**Bos taurus Glutathione S-transferase A1 (GSTA1)**

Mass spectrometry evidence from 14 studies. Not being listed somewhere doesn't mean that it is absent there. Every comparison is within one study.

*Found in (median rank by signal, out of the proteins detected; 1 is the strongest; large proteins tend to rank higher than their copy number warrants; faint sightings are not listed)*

- cumulus cells  no. 7 of 2100 (1 study)
- testis  no. 28 of 4400 (1 study)
- corpus luteum  no. 27 of 1700 (1 study)
- submandibular gland  no. 56 of 3100 (1 study)
- kidney  no. 74 of 5200 (1 study)
- liver  no. 75 of 720 (1 study)
- rumen wall  no. 73 of 560 (1 study)
- oocytes  no. 97 of 560 (1 study)
- blood serum  no. 110 of 400 (1 study)
- rumen epithelium  no. 700 of 3000 (1 study)
- granulosa cells  no. 1900 of 4100 (1 study)

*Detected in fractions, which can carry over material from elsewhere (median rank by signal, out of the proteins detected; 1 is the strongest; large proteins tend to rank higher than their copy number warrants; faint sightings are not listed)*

- liver, membranes  no. 170 of 1000 (1 study)
- seminal plasma, extracellular vesicles  no. 390 of 1800 (1 study)
- ovarian medulla, decellularized extracellular matrix  no. 450 of 2200 (1 study)
- ovarian cortex, decellularized extracellular matrix  no. 430 of 1900 (1 study)

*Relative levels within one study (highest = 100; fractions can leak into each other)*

- ovarian medulla decellularized extracellular matrix 100, ovarian cortex decellularized extracellular matrix 85, oviduct decellularized extracellular matrix 16

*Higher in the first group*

- estrous cycle day 8-12 vs day 5-7 — corpus luteum of German Fleckvieh dairy cows — 3.4x (n=8)
- heat inactivation after EV depletion vs no heat inactivation — small extracellular vesicles isolated by ultracentrifugation from foetal bovine serum — 2.8x (n=3)
- heat inactivation after EV depletion vs heat inactivation before EV depletion — small extracellular vesicles isolated by ultracentrifugation from foetal bovine serum — 2x (n=3)

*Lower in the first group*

- estrous cycle day >18 vs day 13-17 (regression) — corpus luteum of German Fleckvieh dairy cows — 5x (n=8)